**NP_001090990.2 – membrane-associated progesterone receptor component 2 in Sus scrofa**

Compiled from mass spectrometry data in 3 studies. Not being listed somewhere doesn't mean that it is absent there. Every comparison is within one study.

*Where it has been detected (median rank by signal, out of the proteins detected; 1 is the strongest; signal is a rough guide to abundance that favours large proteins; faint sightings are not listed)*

- heart [no. 670 of 1300 (2 studies, 490 to 860)]
- muscle satellite cells [no. 1000 of 2700 (1 study)]
- skeletal muscle [no. 1400 of 2100 (1 study)]